# ZNF195 – Zinc finger protein 195 in Homo sapiens

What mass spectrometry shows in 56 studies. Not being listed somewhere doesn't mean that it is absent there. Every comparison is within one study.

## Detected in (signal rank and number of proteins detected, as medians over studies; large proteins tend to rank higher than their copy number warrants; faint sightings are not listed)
- SNU-423 cells | #3300 of 6600 (1 study)
- embryoid bodies | #3500 of 7200 (1 study)
- lymphoma cell lines | #4100 of 9100 (1 study)
- Panc-1 cells | #3600 of 6600 (2 studies, 2700 to 4500)
- induced pluripotent stem cells | #4000 of 7900 (6 studies, 2400 to 5600)
- Hep3B2.1-7 cells | #3800 of 6600 (1 study)
- HAP1 cells | #4600 of 9000 (2 studies, 3500 to 5700)
- SEM cells | #4600 of 8100 (1 study)
- K562 cells | #4300 of 6900 (1 study)
- SW620 cells | #4200 of 6500 (1 study)
- HEK293 cells | #4700 of 7700 (3 studies, 3900 to 6400)
- PC-3 cells | #4900 of 8300 (2 studies, 3700 to 6100)
- SK-N-BE(2) cells | #4200 of 6000 (1 study)
- MAST109 cells | #5200 of 8700 (1 study)
- MV4-11 cells | #4800 of 7400 (1 study)
- SW480 cells | #5200 of 8500 (1 study)
- hESC-derived organoids | #4800 of 7200 (1 study)
- HEK293T cells | #5000 of 7800 (2 studies, 4800 to 5300)
- H441 cells | #5100 of 7600 (1 study)
- foreskin fibroblasts | #5100 of 7200 (1 study)
- Jurkat cells | #5200 of 7500 (1 study)
- embryonic stem cells | #5900 of 9000 (3 studies, 2800 to 6300)
- Mast97 cells | #5800 of 8700 (1 study)
- SH-SY5Y cells | #6200 of 9400 (3 studies, 5700 to 6300)
- LS180 cells | #6700 of 11000 (1 study)
- HCT116 cells | #6300 of 9600 (2 studies, 5600 to 7000)
- NCI-H660 cells | #6500 of 9500 (1 study)
- D283 Med cells | #6600 of 9600 (1 study)
- Huh7 cells | #7200 of 11000 (1 study)
- SK-MEL-28 cells | #7300 of 11000 (1 study)

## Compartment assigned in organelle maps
- nucleus | NCI-H1975 cells, NCI-H727 cells, HEK293 cells
- nucleosol | MCF7 cells, NCI-H322 cells

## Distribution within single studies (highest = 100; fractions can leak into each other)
- bone cancer cell lines 100, pleura cancer cell lines 95, soft tissue cancer cell lines 85, haematopoietic and lymphoid cancer cell lines 85, down to stomach cancer cell lines 39
- induced pluripotent stem cells 100, embryoid bodies 81, foreskin fibroblasts 40

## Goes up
- human A375 melanoma cells; gemcitabine plus JNK-IN-8 vs gemcitabine alone: 2.4-fold (n=3)
- human induced pluripotent stem cells 201B7 vs human dermal fibroblasts HDF1388 in culture; iPSC 201B7 vs parental dermal fibroblasts: quantified only in iPSC (n=3)

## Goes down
- 10-week cortical organoids differentiated from human induced pluripotent stem cells vs human induced pluripotent stem cells (UCLiOO017-A-1 line); cortical organoids (IDMA medium) vs undifferentiated iPSCs: quantified only in iPSC (n=3)
- stably transduced human cultured cells; PIM3 overexpression vs empty vector control: 6.5-fold (n=3)
- embryoid bodies differentiated from human HS980 embryonic stem cells vs human HS980 embryonic stem cells; embryoid body differentiation vs undifferentiated stem cells: 1.3-fold (n=3)
- human HCT116 colorectal cancer cells; BRG1 knockout after 8 months vs early time point: 1.4-fold (n=2)
- human HEK293T cells; chronic heat stress 39 °C for 1 day vs 37 °C, wild type: 1.8-fold (n=3)
- human HEK293T cells; chronic heat stress 39 °C for 4 days vs 37 °C, wild type: 1.8-fold (n=3)
- human HEK293T cells; chronic heat stress 39 °C for 1 day vs 37 °C, Hsp90α knockout: 1.8-fold (n=3)
- human HEK293T cells; chronic heat stress 39 °C for 4 days vs 37 °C, Hsp90α knockout: 2.1-fold (n=3)
- human HEK293T cells; chronic heat stress 39 °C for 4 days vs 37 °C, Hsp90β knockout: 1.8-fold (n=3)
- human HT29 colorectal cancer cells; PHD2 and GSTP1 double knockout vs control: 1.8-fold (n=3)
- H9 human embryonic stem cells differentiating into induced neurons by NGN2 induction; day 1 vs day 0 of neuronal differentiation: 2.1-fold (n=2)
- H9 human embryonic stem cells differentiating into induced neurons by NGN2 induction; day 2 vs day 0 of neuronal differentiation: 2-fold (n=2)
- H9 human embryonic stem cells differentiating into induced neurons by NGN2 induction; day 4 vs day 0 of neuronal differentiation: 2.3-fold (n=2)
- H9 human embryonic stem cells differentiating into induced neurons by NGN2 induction; day 6 vs day 0 of neuronal differentiation: 2.4-fold (n=2); this study has 4 more such comparisons
- human iPSC-derived cells carrying doxycycline-inducible NGN2, cultured feeder-free; day 7 of neuronal induction vs undifferentiated iPSCs: 2.1-fold (n=3)
- human iPSC-derived cells carrying doxycycline-inducible NGN2, cultured feeder-free; day 14 of neuronal induction vs undifferentiated iPSCs: 1.9-fold (n=3)
- human iPSC-derived endothelial cells vs human induced pluripotent stem cells; iPSC-derived endothelial cells (day 21) vs undifferentiated iPSCs: 5.2-fold (n=3)
- human induced pluripotent stem cells differentiated into keratinocytes in culture; day 17 of differentiation vs day 0: 3-fold (n=5)
- human KOLF2.1J iPSCs differentiated into neurons in culture; day 7 of neuronal differentiation vs undifferentiated iPSCs: 2.7-fold (n=5)
- human KOLF2.1J iPSCs differentiated into neurons in culture; day 10 of neuronal differentiation vs undifferentiated iPSCs: 4.2-fold (n=5)
- human KOLF2.1J iPSCs differentiated into neurons in culture; day 14 of neuronal differentiation vs undifferentiated iPSCs: 4.7-fold (n=5)
- human KOLF2.1J iPSCs differentiated into neurons in culture; day 21 of neuronal differentiation vs undifferentiated iPSCs: 4.9-fold (n=5)
- human KOLF2.1J iPSCs differentiated into neurons in culture; day 28 of neuronal differentiation vs undifferentiated iPSCs: 5.9-fold (n=5)
- human NGN3-inducible iPSC-derived neurons (NGN3m line) differentiated in culture; day 5 vs day 3 of doxycycline-induced NGN3 differentiation: 1.5-fold (n=3)
- human Ff-I01 iPSCs differentiated into hepatocyte-like cells in 2D culture; day 13 of differentiation vs day 0 iPSCs: 4.2-fold (n=3)
- human Ff-I01 iPSCs differentiated into hepatocyte-like cells in 2D culture; day 17 of differentiation vs day 0 iPSCs: 8.4-fold (n=2)
- human Ff-I01 iPSCs differentiated into hepatocyte-like cells in 2D culture; day 21 of differentiation vs day 0 iPSCs: 7.6-fold (n=3)
- human JeKo-1 mantle cell lymphoma cells with CRISPR activation; CTL019 CAR-T cells (3 days) vs no CAR-T cells, non-targeting control: 2.8-fold (n=3)
- human LNCaP cells; compound T (48 h) vs DMSO: 1.9-fold (n=3)
- human PC3 cells; compound T (48 h) vs DMSO: 1.5-fold (n=3)
- human RC-K8 lymphoma cell clones; ZNF217 knockout vs wild type: 1.7-fold (n=4)
- human naive pluripotent stem cells differentiated in 2D culture toward trophectoderm; 2% DMSO vs N2B27 medium without DMSO: 1.8-fold
- human U251 glioblastoma cells under continuous temozolomide treatment; temozolomide for 6 days vs untreated: 3.4-fold (n=5)

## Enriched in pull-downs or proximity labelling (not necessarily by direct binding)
- antibody pull-downs from live cultured human cells; 2E7 antibody pull-down vs control IgG pull-down, both with in situ crosslinking: quantified only in 2E7 crosslinked (n=2)
- anti-GFP pull-downs from human HEK293T cells transiently expressing GFP-fusion proteins; GFP-TRIB3 pull-down vs GFP alone: quantified only in TRIB3 WT (n=3)
- anti-GFP pull-downs from human HEK293T cells transiently expressing GFP-fusion proteins; GFP-TRIB3 N-terminal deletion pull-down vs GFP alone: quantified only in TRIB3 dN (n=3)
- anti-GFP pull-downs from human HEK293T cells transiently expressing GFP-fusion proteins; GFP-TRIB3 C-terminal deletion pull-down vs GFP alone: quantified only in TRIB3 dC (n=3)
- anti-GFP pull-downs from human HEK293T cells transiently expressing GFP-fusion proteins; GFP-TRIB2 pull-down vs GFP alone: 6.3-fold (n=3)
- streptavidin pull-downs of biotinylated proteins from human RKO cells expressing TurboID-TRIM52 vs streptavidin pull-downs of biotinylated proteins from human RKO cells expressing TurboID-EGFP; TurboID-TRIM52 pull-down vs TurboID-EGFP pull-down, both untreated: 5.3-fold (n=3)
- streptavidin pull-downs of biotinylated proteins from human RKO cells expressing TurboID-TRIM52 vs streptavidin pull-downs of biotinylated proteins from human RKO cells expressing TurboID-EGFP; TurboID-TRIM52 pull-down vs TurboID-EGFP pull-down, both with epoxomicin: 2.6-fold (n=3)

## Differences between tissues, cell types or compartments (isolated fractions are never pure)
- Homo sapiens; fibroblasts vs iPSCs: 2.5-fold lower (n=3)

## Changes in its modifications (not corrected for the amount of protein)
- S394 phosphorylation (O14628): human PANC-1 pancreatic carcinoma cells; vvDD-IL2 vaccinia virus infection vs mock: 1.5-fold lower (n=4)
- S394 phosphorylation (O14628): human pluripotent stem cells differentiating into cerebral organoids; 4 days vs 0 min of differentiation: 1.6-fold lower (n=4)
- S394 phosphorylation (O14628): human pluripotent stem cells differentiating into cerebral organoids; 8 days vs 0 min of differentiation: 1.6-fold lower (n=4)
- S489 phosphorylation (O14628): human pluripotent stem cells differentiating into cerebral organoids; 8 days vs 0 min of differentiation: 1.9-fold lower (n=4)